Lipid composition of HDL isolated from plasma of healthy young adults before a Mediterranean diet

High-density lipoprotein (HDL) was isolated from the blood plasma of healthy, non-smoking young adults by two-step density ultracentrifugation, and its lipids were profiled by untargeted liquid chromatography–mass spectrometry. These samples were taken before a 4-day Mediterranean diet within a randomized cross-over study that also tested a fast food diet. Because the order was randomized with a 4-day wash-out, some participants entered this diet period after the fast food period, while others came straight from their habitual diet.

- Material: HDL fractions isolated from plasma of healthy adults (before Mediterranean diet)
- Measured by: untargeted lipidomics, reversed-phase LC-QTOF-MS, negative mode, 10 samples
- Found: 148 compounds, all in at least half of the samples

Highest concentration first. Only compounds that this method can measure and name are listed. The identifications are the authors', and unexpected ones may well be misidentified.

1. CE 18:2
2. Cholesterol
3. CE 20:4
4. PC 36:2
5. PC 34:1
6. PC 36:4
7. CE 18:1
8. PC 36:3
9. PC 38:4
10. PC 34:2
11. TG 52:3
12. TG 52:2
13. PC 38:6
14. SM 34:1;O2
15. CE 22:6
16. PC 38:5
17. SM 42:2;O2
18. CE 18:3
19. SM 36:2;O2
20. CE 20:5
21. PC 38:3
22. TG 52:4
23. SM 40:2;O2
24. TG 54:3
25. TG 50:2
26. CE 20:3
27. CE 16:1
28. TG 54:4
29. TG 50:1
30. PC 32:1
31. PC 36:1
32. PE P-38:4
33. PC 40:6
34. PC P-36:3
35. TG 54:5
36. PE P-36:4
37. PC P-34:2
38. SM 42:3;O2
39. PC 40:5
40. PE O-36:4
41. PC O-36:4
42. SM 40:1;O2
43. SM 34:2;O2
44. PE P-38:5
45. SM 33:1;O2
46. PC O-38:4
47. PE O-38:5
48. SM 36:1;O2
49. PC 35:2
50. PC 40:7
51. TG 50:3
52. PC P-34:1
53. PC 34:3
54. PC 36:5
55. LPC 16:0
56. PC 32:0
57. PE P-36:2
58. PE 38:6
59. PE P-38:6
60. TG 54:2
61. TG 48:1
62. SM 38:1;O2
63. SM 42:1;O2
64. TG 52:1
65. PE 36:4
66. PE P-40:6
67. SM 32:1;O2
68. PC 30:0
69. PE O-36:2
70. PE 36:2
71. PE P-34:2
72. PE 38:4
73. SM 41:1;O2
74. SM 38:2;O2
75. PC O-38:3
76. TG 52:5
77. TG 48:2
78. PC 32:2
79. LPC 18:0
80. SM 41:2;O2
81. SM 34:0;O2
82. PC P-34:0
83. PC 33:2
84. LPC 18:2
85. DG 36:3
86. SM 39:1;O2
87. TG 51:2
88. PC O-38:5
89. TG 54:6
90. PC P-36:2
91. LPC 18:1
92. DG 36:2
93. PC 33:1
94. PC 37:4
95. PC O-38:6
96. TG 53:3
97. PC 35:1
98. PC 38:2
99. TG 51:3
100. PC 35:3
101. PC P-38:4
102. PC O-36:2
103. PC 40:4
104. TG 56:7
105. TG 50:4
106. PC 34:0
107. Gal-Gal-Cer 34:1;O2
108. PC O-32:0
109. PC P-32:0
110. TG 46:0
111. PC 34:4
112. PC P-36:1
113. TG 56:5
114. PC O-40:6
115. PC O-40:4
116. TG 46:1
117. PC 35:4
118. TG 48:3
119. PC O-44:4
120. PC 39:6
121. SM 32:2;O2
122. SM 43:2;O2
123. SM 36:0;O2
124. PC 40:8
125. TG 56:8
126. PC 37:2
127. TG 53:2
128. PC O-42:4
129. PC O-40:5
130. PC 37:3
131. Cer 42:1;O2
132. TG 49:2
133. TG 56:4
134. TG 53:4
135. PC O-40:3
136. GlcCer 42:1;O2
137. LPC 20:4
138. Cer 34:1;O2
139. PC 33:0
140. PC O-42:5
141. TG 52:6
142. PC O-38:2
143. GlcCer 40:1;O2
144. Cer 40:1;O2
145. Cer 41:1;O2
146. Cer 42:2;O2
147. GlcCer 42:2;O2
148. Cer 38:1;O2

Cholesteryl linoleate (CE 18:2) leads the list, followed by free cholesterol and cholesteryl arachidonate, consistent with the cholesteryl ester-rich core of HDL and linoleic acid being the main fatty acid esterified by LCAT. Phosphatidylcholines such as PC 36:2, PC 34:1 and PC 36:4 make up most of the surface lipids, with sphingomyelins and plasmalogen phosphatidylethanolamines at lower levels. Triglycerides are present but well below the cholesteryl esters.